Title: atpE – ATP synthase subunit c in Escherichia coli [P68699]

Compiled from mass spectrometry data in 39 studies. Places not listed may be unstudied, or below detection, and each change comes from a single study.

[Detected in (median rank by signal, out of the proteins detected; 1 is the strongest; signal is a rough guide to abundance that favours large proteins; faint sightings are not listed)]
* cultured cells (Escherichia coli with Escherichia phage hildybeyeler)	rank 390 of 2400 (1 study)
* cultured cells (Escherichia coli with Escherichia virus T7)	rank 440 of 2700 (1 study)
* cultured cells (Escherichia coli with Piromyces finnis)	rank 410 of 1600 (1 study)
* cultured cells	rank 460 of 1600 (31 studies, middle half 220 to 620)
* biofilm	rank 900 of 2400 (1 study)
* cultured cells (Escherichia coli with Eggerthella lenta)	rank 780 of 1300 (1 study)
* SNU-C5 cells (Homo sapiens with Escherichia coli)	rank 5700 of 9100 (1 study)

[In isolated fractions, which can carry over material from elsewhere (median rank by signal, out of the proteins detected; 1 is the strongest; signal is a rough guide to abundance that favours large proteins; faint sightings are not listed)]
* cultured cells, protein aggregates	rank 30 of 2400 (1 study)
* cultured cells, extracellular vesicles	rank 100 of 580 (1 study)
* cultured cells, 40S particles	rank 140 of 1000 (1 study)
* cultured cells, 50S ribosomal particles	rank 140 of 860 (1 study)
* cultured cells, insoluble fraction	rank 340 of 2000 (2 studies, 240 to 430)
* cultured cells, 30S ribosomal particles	rank 300 of 1000 (1 study)
* cultured cells, membrane vesicles, gradient fraction 4	rank 460 of 2000 (1 study)
* cultured cells, membrane vesicles, gradient fraction 5	rank 510 of 2000 (1 study)
* cultured cells, membrane vesicles, gradient fraction 3	rank 480 of 1600 (1 study)
* cultured cells, membranes	rank 540 of 2000 (1 study)

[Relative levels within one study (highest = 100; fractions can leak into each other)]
* fractions of cultured cells: membrane vesicles, gradient fraction 4 100, membrane vesicles, gradient fraction 5 84, membrane vesicles, gradient fraction 3 79, membranes 76, down to membrane vesicles 21

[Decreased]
* Escherichia coli cells | pta mutant vs wild type | 1.5x (n=3)
* 20S particles from sucrose gradients of Escherichia coli K-12 cells vs 30S ribosomal particles from sucrose gradients of Escherichia coli K-12 cells | 20S particles vs 30S particles, both in rneΔMTS strain | 3.6x (n=3)
* Escherichia coli ATCC 25922 grown to early stationary phase in Mueller-Hinton broth | nitroxoline-resistant mutant M1 vs wild type | 1.8x (n=4)
* Escherichia coli ATCC 25922 grown to early stationary phase in Mueller-Hinton broth | nitroxoline-resistant mutant M7 vs wild type | 1.8x (n=4)
* soluble fraction of E. coli delta metC cells grown in minimal medium to stationary phase | Resc4 expression vs natural metC expression | 1.6x (n=3)

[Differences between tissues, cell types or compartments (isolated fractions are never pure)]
* Escherichia coli cultured cells | outer membrane vesicles vs parent whole bacteria | 3.9x lower (n=3)